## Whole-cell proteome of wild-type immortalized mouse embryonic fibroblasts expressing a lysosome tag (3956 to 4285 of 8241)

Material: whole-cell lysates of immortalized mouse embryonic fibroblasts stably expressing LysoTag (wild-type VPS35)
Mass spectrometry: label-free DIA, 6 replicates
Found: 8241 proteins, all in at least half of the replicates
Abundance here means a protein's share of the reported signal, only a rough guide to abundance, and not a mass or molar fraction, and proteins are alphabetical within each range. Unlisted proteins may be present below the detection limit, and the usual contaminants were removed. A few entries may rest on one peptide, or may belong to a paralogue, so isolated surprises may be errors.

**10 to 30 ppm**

| Gene | Accession | Name |
| --- | --- | --- |
| Acbd5 | Q5XG73 | Acyl-CoA-binding domain-containing protein 5 |
| Acot8 | P58137 | Acyl-coenzyme A thioesterase 8 |
| Actr6 | Q9D864 | Actin-related protein 6 |
| Adgrg2 | Q8CJ12 | Adhesion G-protein coupled receptor G2 |
| Agpat1 | O35083 | 1-acyl-sn-glycerol-3-phosphate acyltransferase alpha |
| Agrn | A2ASQ1 | Agrin |
| Ahdc1 | Q6PAL7 | Transcription factor Gibbin |
| Alg1 | Q921Q3 | Chitobiosyldiphosphodolichol beta-mannosyltransferase |
| Ankmy2 | Q3TPE9 | Ankyrin repeat and MYND domain-containing protein 2 |
| Araf/Braf/Raf1 | P04627 | Serine/threonine-protein kinase A-Raf |
| Arhgap21 | Q6DFV3 | Rho GTPase-activating protein 21 |
| Arhgef12 | Q8R4H2 | Rho guanine nucleotide exchange factor 12 |
| Arid1b | E9Q4N7 | AT-rich interactive domain-containing protein 1B |
| Armc6 | Q8BNU0 | Armadillo repeat-containing protein 6 |
| Asap1 | Q9QWY8 | Arf-GAP with SH3 domain, ANK repeat and PH domain-containing protein 1 |
| Ascc1 | Q9D8Z1 | Activating signal cointegrator 1 complex subunit 1 |
| Ate1 | Q9Z2A5 | Arginyl-tRNA--protein transferase 1 |
| Atf7ip | Q7TT18 | Activating transcription factor 7-interacting protein 1 |
| Atg7 | Q9D906 | Ubiquitin-like modifier-activating enzyme ATG7 |
| Atp2b4 | Q6Q477 | Plasma membrane calcium-transporting ATPase 4 |
| B4gat1 | Q8BWP8 | Beta-1,4-glucuronyltransferase 1 |
| Bag5 | Q8CI32 | BAG family molecular chaperone regulator 5 |
| Bckdha | P50136 | 2-oxoisovalerate dehydrogenase subunit alpha, mitochondrial |
| Bcr | Q6PAJ1 | Breakpoint cluster region protein |
| Bet1l | O35153 | BET1-like protein |
| Camk1d/Camk1 | Q8BW96 | Calcium/calmodulin-dependent protein kinase type 1D |
| Card19 | Q9D1I2 | Caspase recruitment domain-containing protein 19 |
| Casp8 | O89110 | Caspase-8 |
| Cc2d1a | Q8K1A6 | Coiled-coil and C2 domain-containing protein 1A |
| Ccdc12 | Q8R344 | Coiled-coil domain-containing protein 12 |
| Ccdc25 | Q78PG9 | Coiled-coil domain-containing protein 25 |
| Cd276 | Q8VE98 | CD276 antigen |
| Cdc27 | A2A6Q5 | Cell division cycle protein 27 homolog |
| Cdk9 | Q99J95 | Cyclin-dependent kinase 9 |
| Cds2 | Q99L43 | Phosphatidate cytidylyltransferase 2 |
| Chd1 | P40201 | Chromodomain-helicase-DNA-binding protein 1 |
| Chd6/Chd2/Chd1/… | A3KFM7 | Chromodomain-helicase-DNA-binding protein 6 |
| Chd8 | Q09XV5 | Chromodomain-helicase-DNA-binding protein 8 |
| Chmp6 | P0C0A3 | Charged multivesicular body protein 6 |
| Cisd3 | B1AR13 | CDGSH iron-sulfur domain-containing protein 3, mitochondrial |
| Cmc2 | Q8K199 | COX assembly mitochondrial protein 2 homolog |
| Cnot11 | Q9CWN7 | CCR4-NOT transcription complex subunit 11 |
| Cog3 | Q8CI04 | Conserved oligomeric Golgi complex subunit 3 |
| Col4a3 | Q9QZS0 | Collagen alpha-3(IV) chain |
| Cox15 | Q8BJ03 | Heme A synthase COX15 |
| Cox20 | Q9D7J4 | Cytochrome c oxidase assembly protein COX20, mitochondrial |
| Cox6a1 | P43024 | Cytochrome c oxidase subunit 6A1, mitochondrial |
| Cpsf4 | Q8BQZ5 | Cleavage and polyadenylation specificity factor subunit 4 |
| Crat | P47934 | Carnitine O-acetyltransferase |
| Cryz | P47199 | Quinone oxidoreductase |
| Cstf2t | Q8C7E9 | Cleavage stimulation factor subunit 2 tau variant |
| Ctc1 | Q5SUQ9 | CST complex subunit CTC1 |
| Ctdsp1 | P58466 | Carboxy-terminal domain RNA polymerase II polypeptide A small phosphatase 1 |
| Cux1 | P53564 | Homeobox protein cut-like 1 |
| Cwf19l1 | Q8CI33 | CWF19-like protein 1 |
| D17h6s53e | Q9Z1R4 | Uncharacterized protein C6orf47 homolog |
| Daam1 | Q8BPM0 | Disheveled-associated activator of morphogenesis 1 |
| Daxx | O35613 | Death domain-associated protein 6 |
| Dck | P43346 | Deoxycytidine kinase |
| Dcx/Dclk1 | O88809 | Neuronal migration protein doublecortin |
| Ddx51 | Q6P9R1 | ATP-dependent RNA helicase DDX51 |
| Dhodh | O35435 | Dihydroorotate dehydrogenase (quinone), mitochondrial |
| Dhx57/Dhx36 | Q6P5D3 | Putative ATP-dependent RNA helicase DHX57 |
| Dhx58 | Q99J87 | ATP-dependent RNA helicase DHX58 |
| Dicer1 | Q8R418 | Endoribonuclease Dicer |
| Dnah8 | Q91XQ0 | Dynein axonemal heavy chain 8 |
| Dnajc19 | Q9CQV7 | Mitochondrial import inner membrane translocase subunit TIM14 |
| Dpm3 | Q9D1Q4 | Dolichol-phosphate mannosyltransferase subunit 3 |
| Dtd1 | Q9DD18 | D-aminoacyl-tRNA deacylase 1 |
| Ehmt1 | Q5DW34 | Histone-lysine N-methyltransferase EHMT1 |
| Enpp4 | Q8BTJ4 | Bis(5'-adenosyl)-triphosphatase enpp4 |
| Ercc6l | Q8BHK9 | DNA excision repair protein ERCC-6-like |
| Eri1 | Q7TMF2 | 3'-5' exoribonuclease 1 |
| Eri3 | Q8C460 | ERI1 exoribonuclease 3 |
| Esf1 | Q3V1V3 | ESF1 homolog |
| Etv6 | P97360 | Transcription factor ETV6 |
| Exoc2 | Q9D4H1 | Exocyst complex component 2 |
| Exoc7 | O35250 | Exocyst complex component 7 |
| Exosc3 | Q7TQK4 | Exosome complex component RRP40 |
| Ezh1/Ezh2 | P70351 | Histone-lysine N-methyltransferase EZH1 |
| Fahd1 | Q8R0F8 | Oxaloacetate tautomerase FAHD1, mitochondrial |
| Fam111a | Q9D2L9 | Serine protease FAM111A |
| Fam120c | Q8C3F2 | Constitutive coactivator of PPAR-gamma-like protein 2 |
| Fam3a | Q9D8T0 | Protein FAM3A |
| Fam76b | Q80XP8 | Protein FAM76B |
| Fez2 | Q6TYB5 | Fasciculation and elongation protein zeta-2 |
| Fitm2 | P59266 | Acyl-coenzyme A diphosphatase FITM2 |
| Flrt3 | Q8BGT1 | Leucine-rich repeat transmembrane protein FLRT3 |
| Fmnl3 | Q6ZPF4 | Formin-like protein 3 |
| Fnbp1l | Q8K012 | Formin-binding protein 1-like |
| Fnbp4 | Q6ZQ03 | Formin-binding protein 4 |
| Frmd8 | Q3UFK8 | FERM domain-containing protein 8 |
| Frs2 | Q8C180 | Fibroblast growth factor receptor substrate 2 |
| Galnt17 | Q7TT15 | Polypeptide N-acetylgalactosaminyltransferase 17 |
| Gbp3 | Q61107 | Guanylate-binding protein 3 |
| Gde1 | Q9JL56 | Glycerophosphodiester phosphodiesterase 1 |
| Gga1 | Q8R0H9 | ADP-ribosylation factor-binding protein GGA1 |
| Ggt7 | Q99JP7 | Glutathione hydrolase 7 |
| Git2 | Q9JLQ2 | ARF GTPase-activating protein GIT2 |
| Gkap1 | Q9JMB0 | G kinase-anchoring protein 1 |
| Glt8d1 | Q6NSU3 | Glycosyltransferase 8 domain-containing protein 1 |
| Gnao1 | P18872 | Guanine nucleotide-binding protein G(o) subunit alpha |
| Gng5 | Q80SZ7 | Guanine nucleotide-binding protein G(I)/G(S)/G(O) subunit gamma-5 |
| Gnpda2 | Q9CRC9 | Glucosamine-6-phosphate deaminase 2 |
| Golga7 | Q91W53 | Golgin subfamily A member 7 |
| Gosr1 | O88630 | Golgi SNAP receptor complex member 1 |
| Grb7/Grb10 | Q03160 | Growth factor receptor-bound protein 7 |
| Grk2 | Q99MK8 | Beta-adrenergic receptor kinase 1 |
| Gstz1 | Q9WVL0 | Maleylacetoacetate isomerase |
| Hagh | Q99KB8 | Hydroxyacylglutathione hydrolase, mitochondrial |
| Haus4 | Q8BFT2 | HAUS augmin-like complex subunit 4 |
| Hcfc2 | Q9D968 | Host cell factor 2 |
| Hdac7 | Q8C2B3 | Histone deacetylase 7 |
| Hibch | Q8QZS1 | 3-hydroxyisobutyryl-CoA hydrolase, mitochondrial |
| Hikeshi | Q9DD02 | Protein Hikeshi |
| Hmbs | P22907 | Porphobilinogen deaminase |
| Hs1bp3 | Q3TC93 | HCLS1-binding protein 3 |
| Iah1 | Q9DB29 | Isoamyl acetate-hydrolyzing esterase 1 homolog |
| Ifi203/Ifi204 | O35368 | Interferon-activable protein 203 |
| Incenp | Q9WU62 | Inner centromere protein |
| Ipo8 | Q7TMY7 | Importin-8 |
| Isoc2a | P85094 | Isochorismatase domain-containing protein 2A |
| Itsn2 | Q9Z0R6 | Intersectin-2 |
| Jmjd6 | Q9ERI5 | Bifunctional arginine demethylase and lysyl-hydroxylase JMJD6 |
| Junb | P09450 | Transcription factor JunB |
| Kdm3b | Q6ZPY7 | Lysine-specific demethylase 3B |
| Kif22 | Q3V300 | Kinesin-like protein KIF22 |
| Kin | Q8K339 | DNA/RNA-binding protein KIN17 |
| Knstrn | Q9D9Z1 | Small kinetochore-associated protein |
| Kntc1 | Q8C3Y4 | Kinetochore-associated protein 1 |
| Kras/Hras | P32883 | GTPase KRas |
| Lars2 | Q8VDC0 | Probable leucine--tRNA ligase, mitochondrial |
| Ldb1 | P70662 | LIM domain-binding protein 1 |
| Lonp2 | Q9DBN5 | Lon protease homolog 2, peroxisomal |
| Lrp1b | Q9JI18 | Low-density lipoprotein receptor-related protein 1B |
| Lsm1 | Q8VC85 | U6 snRNA-associated Sm-like protein LSm1 |
| Ltbp3 | Q61810 | Latent-transforming growth factor beta-binding protein 3 |
| Lyz1 | P17897 | Lysozyme C-1 |
| Macrod1 | Q922B1 | ADP-ribose glycohydrolase MACROD1 |
| Magee1 | Q6PCZ4 | Melanoma-associated antigen E1 |
| Man2c1 | Q91W89 | Alpha-mannosidase 2C1 |
| Mbd2 | Q9Z2E1 | Methyl-CpG-binding domain protein 2 |
| Mcat | Q8R3F5 | Malonyl-CoA-acyl carrier protein transacylase, mitochondrial |
| Mecp2 | Q9Z2D6 | Methyl-CpG-binding protein 2 |
| Med1 | Q925J9 | Mediator of RNA polymerase II transcription subunit 1 |
| Med17 | Q8VCD5 | Mediator of RNA polymerase II transcription subunit 17 |
| Med20 | Q9R0X0 | Mediator of RNA polymerase II transcription subunit 20 |
| Med8 | Q9D7W5 | Mediator of RNA polymerase II transcription subunit 8 |
| Mepce | Q8K3A9 | 7SK snRNA methylphosphate capping enzyme |
| Mest | Q07646 | Mesoderm-specific transcript protein |
| Mfn1 | Q811U4 | Mitofusin-1 |
| Mgst1 | Q91VS7 | Microsomal glutathione S-transferase 1 |
| Mindy1 | Q76LS9 | Ubiquitin carboxyl-terminal hydrolase MINDY-1 |
| Mocs1 | Q5RKZ7 | Molybdenum cofactor biosynthesis protein 1 |
| Mpg | Q04841 | DNA-3-methyladenine glycosylase |
| Mrpl32 | Q9DCI9 | Large ribosomal subunit protein bL32m |
| Mrpl53 | Q9D1H8 | Large ribosomal subunit protein mL53 |
| Mrps10 | Q80ZK0 | Small ribosomal subunit protein uS10m |
| Mrps24 | Q9CQV5 | Small ribosomal subunit protein uS3m |
| Mrps9 | Q9D7N3 | Small ribosomal subunit protein uS9m |
| Mtmr6 | Q8VE11 | Phosphatidylinositol-3,5-bisphosphate 3-phosphatase MTMR6 |
| Mtnd4 | P03911 | NADH-ubiquinone oxidoreductase chain 4 |
| Mustn1 | Q99JI1 | Musculoskeletal embryonic nuclear protein 1 |
| Nadk2 | Q8C5H8 | NAD kinase 2, mitochondrial |
| Nat2 | P50295 | Arylamine N-acetyltransferase 2 |
| Ncbp2 | Q9CQ49 | Nuclear cap-binding protein subunit 2 |
| Nck2/Nck1 | O55033 | Cytoplasmic protein NCK2 |
| Nde1/Ndel1 | Q9CZA6 | Nuclear distribution protein nudE homolog 1 |
| Ndufa3 | Q9CQ91 | NADH dehydrogenase [ubiquinone] 1 alpha subcomplex subunit 3 |
| Ndufaf4 | Q9D1H6 | NADH dehydrogenase [ubiquinone] 1 alpha subcomplex assembly factor 4 |
| Nelfe | P19426 | Negative elongation factor E |
| Nfkbib | Q60778 | NF-kappa-B inhibitor beta |
| Nipsnap1 | O55125 | Protein NipSnap homolog 1 |
| Nrf1 | Q9WU00 | Nuclear respiratory factor 1 |
| Nrp2 | O35375 | Neuropilin-2 |
| Nsmce3 | Q9CPR8 | Non-structural maintenance of chromosomes element 3 homolog |
| Nt5c2 | Q3V1L4 | Cytosolic purine 5'-nucleotidase |
| Nusap1 | Q9ERH4 | Nucleolar and spindle-associated protein 1 |
| Olfml2b | Q3V1G4 | Olfactomedin-like protein 2B |
| Ormdl1/Ormdl3 | Q921I0 | ORM1-like protein 1 |
| Os9 | Q8K2C7 | Protein OS-9 |
| Osbpl11 | Q8CI95 | Oxysterol-binding protein-related protein 11 |
| Osbpl1a | Q91XL9 | Oxysterol-binding protein-related protein 1 |
| Otud7b | B2RUR8 | OTU domain-containing protein 7B |
| Padi2 | Q08642 | Protein-arginine deiminase type-2 |
| Paqr4 | Q9JJE4 | Progestin and adipoQ receptor family member 4 |
| Parn | Q8VDG3 | Poly(A)-specific ribonuclease PARN |
| Parp2 | O88554 | Poly [ADP-ribose] polymerase 2 |
| Patl1 | Q3TC46 | Protein PAT1 homolog 1 |
| Paxbp1 | P58501 | PAX3- and PAX7-binding protein 1 |
| Pdpk1 | Q9Z2A0 | 3-phosphoinositide-dependent protein kinase 1 |
| Pex11b | Q9Z210 | Peroxisomal membrane protein 11B |
| Pgghg | Q8BP56 | Protein-glucosylgalactosylhydroxylysine glucosidase |
| Pggt1b | Q8BUY9 | Geranylgeranyl transferase type-1 subunit beta |
| Pgs1 | Q8BHF7 | CDP-diacylglycerol--glycerol-3-phosphate 3-phosphatidyltransferase, mitochondrial |
| Phax | Q9JJT9 | Phosphorylated adapter RNA export protein |
| Phc2 | Q9QWH1 | Polyhomeotic-like protein 2 |
| Phf8/Phf2 | Q80TJ7 | Histone lysine demethylase PHF8 |
| Phrf1 | A6H619 | PHD and RING finger domain-containing protein 1 |
| Plcg1 | Q62077 | 1-phosphatidylinositol 4,5-bisphosphate phosphodiesterase gamma-1 |
| Pole2 | O54956 | DNA polymerase epsilon subunit 2 |
| Polr2m | Q6P6I6 | DNA-directed RNA polymerase II subunit GRINL1A |
| Pop4 | Q9CR08 | Ribonuclease P protein subunit p29 |
| Ppif | Q99KR7 | Peptidyl-prolyl cis-trans isomerase F, mitochondrial |
| Ppm1f | Q8CGA0 | Protein phosphatase 1F |
| Ppm1l | Q8BHN0 | Protein phosphatase 1L |
| Ppp1r2 | Q9DCL8 | Protein phosphatase inhibitor 2 |
| Ppp2r2d | Q925E7 | Serine/threonine-protein phosphatase 2A 55 kDa regulatory subunit B delta isoform |
| Ppp4r3b | Q922R5 | Serine/threonine-protein phosphatase 4 regulatory subunit 3B |
| Prdm16/Mecom | A2A935 | Histone-lysine N-methyltransferase PRDM16 |
| Prkd2 | Q8BZ03 | Serine/threonine-protein kinase D2 |
| Prkg2 | Q61410 | cGMP-dependent protein kinase 2 |
| Prmt6 | Q6NZB1 | Protein arginine N-methyltransferase 6 |
| Prss23 | Q9D6X6 | Serine protease 23 |
| Prune1 | Q8BIW1 | Exopolyphosphatase PRUNE1 |
| Psmf1 | Q8BHL8 | Proteasome inhibitor PI31 subunit |
| Ptges2 | Q8BWM0 | Prostaglandin E synthase 2 |
| Ptk2b | Q9QVP9 | Protein-tyrosine kinase 2-beta |
| Ptpn12 | P35831 | Tyrosine-protein phosphatase non-receptor type 12 |
| Ptpn14 | Q62130 | Tyrosine-protein phosphatase non-receptor type 14 |
| Q80X32 | Q80X32 | UPF0461 protein C5orf24 homolog |
| Q91V76 | Q91V76 | Ester hydrolase C11orf54 homolog |
| Qrich1 | Q3UA37 | Transcriptional regulator QRICH1 |
| Rab27b | Q99P58 | Ras-related protein Rab-27B |
| Rab28 | Q99KL7 | Ras-related protein Rab-28 |
| Rab5if | Q9CQT9 | GEL complex subunit OPTI |
| Rad18 | Q9QXK2 | E3 ubiquitin-protein ligase RAD18 |
| Rai1 | Q61818 | Retinoic acid-induced protein 1 |
| Rasa4 | Q6PFQ7 | Ras GTPase-activating protein 4 |
| Reep3 | Q99KK1 | Receptor expression-enhancing protein 3 |
| Reep4 | Q8K072 | Receptor expression-enhancing protein 4 |
| Rela | Q04207 | Transcription factor p65 |
| Retreg3 | Q9CQV4 | Reticulophagy regulator 3 |
| Riox1 | Q9JJF3 | Ribosomal oxygenase 1 |
| Rnaseh2a | Q9CWY8 | Ribonuclease H2 subunit A |
| Rnf114 | Q9ET26 | E3 ubiquitin-protein ligase RNF114 |
| Rnf214 | Q8BFU3 | RING finger protein 214 |
| Rngtt | O55236 | mRNA-capping enzyme |
| RO60 | O08848 | RNA-binding protein Ro60 |
| Rpf1 | Q7TND5 | Ribosome production factor 1 |
| Rpia | P47968 | Ribose-5-phosphate isomerase |
| Rpp25l | Q99JH1 | Ribonuclease P protein subunit p25-like protein |
| Rprd1a | Q8VDS4 | Regulation of nuclear pre-mRNA domain-containing protein 1A |
| Rprd2 | Q6NXI6 | Regulation of nuclear pre-mRNA domain-containing protein 2 |
| Saal1 | Q9D2C2 | Protein SAAL1 |
| Sap30 | O88574 | Histone deacetylase complex subunit SAP30 |
| Sbf1 | Q6ZPE2 | Myotubularin-related protein 5 |
| Scaf1 | Q5U4C3 | Splicing factor, arginine/serine-rich 19 |
| Scfd2 | Q8BTY8 | Sec1 family domain-containing protein 2 |
| Scyl2 | Q8CFE4 | SCY1-like protein 2 |
| Sdad1 | Q80UZ2 | Protein SDA1 homolog |
| Sdc2 | P43407 | Syndecan-2 |
| Selenon | D3Z2R5 | Selenoprotein N |
| Selenot | P62342 | Thioredoxin reductase-like selenoprotein T |
| Septin10 | Q8C650 | Septin-10 |
| Septin6 | Q9R1T4 | Septin-6 |
| Setd7 | Q8VHL1 | Histone-lysine N-methyltransferase SETD7 |
| Sft2d3 | Q9CSV6 | Vesicle transport protein SFT2C |
| Sik3 | Q6P4S6 | Serine/threonine-protein kinase SIK3 |
| Slc35a1 | Q61420 | CMP-sialic acid transporter |
| Slc39a10 | Q6P5F6 | Zinc transporter ZIP10 |
| Slc39a6 | Q8C145 | Zinc transporter ZIP6 |
| Smad3 | Q8BUN5 | Mothers against decapentaplegic homolog 3 |
| Sod3 | O09164 | Extracellular superoxide dismutase [Cu-Zn] |
| Spats2 | Q8K1N4 | Spermatogenesis-associated serine-rich protein 2 |
| Sppl2a | Q9JJF9 | Signal peptide peptidase-like 2A |
| Srebf1 | Q9WTN3 | Sterol regulatory element-binding protein 1 |
| Srek1 | Q8BZX4 | Splicing regulatory glutamine/lysine-rich protein 1 |
| Ssu72 | Q9CY97 | RNA polymerase II subunit A C-terminal domain phosphatase SSU72 |
| Stard3nl | Q9DCI3 | STARD3 N-terminal-like protein |
| Stat5a/Stat5b | P42230 | Signal transducer and activator of transcription 5A |
| Steep1 | Q8VDP2 | STING ER exit protein |
| Stn1 | Q8K2X3 | CST complex subunit STN1 |
| Tapbpl | Q8VD31 | Tapasin-related protein |
| Tbc1d5 | Q80XQ2 | TBC1 domain family member 5 |
| Tbc1d9b | Q5SVR0 | TBC1 domain family member 9B |
| Tdrd3 | Q91W18 | Tudor domain-containing protein 3 |
| Tdrd7 | Q8K1H1 | Tudor domain-containing protein 7 |
| Tfdp1 | Q08639 | Transcription factor Dp-1 |
| Tgfb3 | P17125 | Transforming growth factor beta-3 proprotein |
| Timm10 | P62073 | Mitochondrial import inner membrane translocase subunit Tim10 |
| Timm17a | Q9Z0V8 | Mitochondrial import inner membrane translocase subunit Tim17-A |
| Timm29 | Q8BGX2 | Mitochondrial import inner membrane translocase subunit Tim29 |
| Tma7 | Q8K003 | Translation machinery-associated protein 7 |
| Tmem147 | Q9CQG6 | BOS complex subunit TMEM147 |
| Tmem161a | Q8VCA6 | Transmembrane protein 161A |
| Tmem259 | Q8CIV2 | Membralin |
| Tmem9 | Q9CR23 | Proton-transporting V-type ATPase complex assembly regulator TMEM9 |
| Tnrc6c/Tnrc6a | Q3UHC0 | Trinucleotide repeat-containing gene 6C protein |
| Tomm22 | Q9CPQ3 | Mitochondrial import receptor subunit TOM22 homolog |
| Top3b | Q9Z321 | DNA topoisomerase 3-beta-1 |
| Topbp1 | Q6ZQF0 | DNA topoisomerase 2-binding protein 1 |
| Tradd | Q3U0V2 | Tumor necrosis factor receptor type 1-associated DEATH domain protein |
| Trappc1 | Q5NCF2 | Trafficking protein particle complex subunit 1 |
| Trappc9 | Q3U0M1 | Trafficking protein particle complex subunit 9 |
| Trim32 | Q8CH72 | E3 ubiquitin-protein ligase TRIM32 |
| Trip4 | Q9QXN3 | Activating signal cointegrator 1 |
| Trmt1 | Q3TX08 | tRNA (guanine(26)-N(2))-dimethyltransferase |
| Tspan6 | O70401 | Tetraspanin-6 |
| Tssc4 | Q9JHE7 | U5 small nuclear ribonucleoprotein TSSC4 |
| Ttyh3 | Q6P5F7 | Protein tweety homolog 3 |
| Tubgcp4 | Q9D4F8 | Gamma-tubulin complex component 4 |
| Twf2 | Q9Z0P5 | Twinfilin-2 |
| Txnl4a | P83877 | Thioredoxin-like protein 4A |
| Uba5 | Q8VE47 | Ubiquitin-like modifier-activating enzyme 5 |
| Ube2b | P63147 | Ubiquitin-conjugating enzyme E2 B |
| Ube2o | Q6ZPJ3 | (E3-independent) E2 ubiquitin-conjugating enzyme UBE2O |
| Ubiad1 | Q9DC60 | UbiA prenyltransferase domain-containing protein 1 |
| Uchl1 | Q9R0P9 | Ubiquitin carboxyl-terminal hydrolase isozyme L1 |
| Uevld | Q3U1V6 | Ubiquitin-conjugating enzyme E2 variant 3 |
| Uprt | B1AVZ0 | Uracil phosphoribosyltransferase homolog |
| Urb1 | Q571H0 | Nucleolar pre-ribosomal-associated protein 1 |
| Usp16 | Q99LG0 | Ubiquitin carboxyl-terminal hydrolase 16 |
| Usp19 | Q3UJD6 | Ubiquitin carboxyl-terminal hydrolase 19 |
| Utp11 | Q9CZJ1 | Probable U3 small nucleolar RNA-associated protein 11 |
| Utp25 | Q8BTT6 | U3 small nucleolar RNA-associated protein 25 homolog |
| Vamp4 | O70480 | Vesicle-associated membrane protein 4 |
| Vcam1 | P29533 | Vascular cell adhesion protein 1 |
| Vps35l | Q8BWQ6 | VPS35 endosomal protein-sorting factor-like |
| Vps52 | Q8C754 | Vacuolar protein sorting-associated protein 52 homolog |
| Vps53 | Q8CCB4 | Vacuolar protein sorting-associated protein 53 homolog |
| Wasl | Q91YD9 | Actin nucleation-promoting factor WASL |
| Yeats4 | Q9CR11 | YEATS domain-containing protein 4 |
| Yy1 | Q00899 | Transcriptional repressor protein YY1 |
| Znf503 | Q7TMA2 | Zinc finger protein 503 |
| Znf512 | Q69Z99 | Zinc finger protein 512 |
| Znf583 | Q3V080 | Zinc finger protein 583 |
| Znf592 | Q8BHZ4 | Zinc finger protein 592 |
| Znf771 | Q8BJ90 | Zinc finger protein 771 |
| Znf830 | Q8R1N0 | Zinc finger protein 830 |